Title: UBXN10, UBX domain-containing protein 10 in Homo sapiens [Q96LJ8]

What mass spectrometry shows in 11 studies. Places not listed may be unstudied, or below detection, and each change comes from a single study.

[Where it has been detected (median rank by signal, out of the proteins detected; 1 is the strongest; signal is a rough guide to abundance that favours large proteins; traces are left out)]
- small airway | rank 1400 of 2600 (1 study)
- nasal epithelium ALI culture | rank 1900 of 4300 (1 study)
- nasal epithelium ALI culture (Homo sapiens with Severe acute respiratory syndrome coronavirus 2) | rank 2100 of 4300 (1 study)
- honeycomb cyst airway | rank 2000 of 3500 (1 study)
- bronchial epithelial cells | rank 2200 of 3700 (1 study)
- K562 cells | rank 3700 of 5500 (2 studies, 3200 to 4200)

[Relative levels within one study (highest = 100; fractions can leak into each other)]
- KOPN-8 cells 100, NALL-1 cells 67, MHH-CALL-2 cells 63, SUP-B15 cells 46, down to 697 cells 4

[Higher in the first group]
- human K562 chronic myeloid leukemia cells and their imatinib-resistant derivative ImR | imatinib-resistant ImR vs parental K562, both drug-free | 1.4-fold (n=4)
- human VL-17A cells (HepG2 derivative overexpressing alcohol dehydrogenase and CYP2E1) | 100 mM ethanol for 48 h vs untreated | 1.9-fold (n=5)

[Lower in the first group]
- laser-microdissected epithelial cells from human fallopian tube lesions and high-grade serous carcinoma | STIL vs FOXJ1-negative epithelium | 2.1-fold (n=8)
- laser-microdissected epithelial cells from human fallopian tube lesions and high-grade serous carcinoma | p53 signature vs FOXJ1-negative epithelium | 2.4-fold (n=5)
- human K562 leukemia cells | CDS2 knockout vs control sgRNA | 1.8-fold (n=4)
- human K562 cells | 10-fold excess cysteine vs complete medium (24 h) | 1.9-fold (n=4)
- early-stage non-small cell lung cancer tumours | squamous cell carcinoma vs adenocarcinoma | 1.8-fold (n=32)
- early-stage non-small cell lung cancer tumours | large cell carcinoma vs adenocarcinoma | 1.6-fold (n=22)
- primary human nasal epithelial cells differentiated at air-liquid interface | SARS-CoV-2 infection (72 h) vs mock infection | 1.3-fold (n=6)

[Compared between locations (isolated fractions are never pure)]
- laser-microdissected epithelial cells from human fallopian tube lesions and high-grade serous carcinoma | FOXJ1-positive vs FOXJ1-negative epithelium | 3.5-fold higher (n=25)

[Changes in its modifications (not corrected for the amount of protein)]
- S205 phosphorylation (Q96LJ8): human SW-480 colorectal adenocarcinoma cells | LB-100 (4 µM, 12 h) vs untreated | 2.5-fold higher (n=4)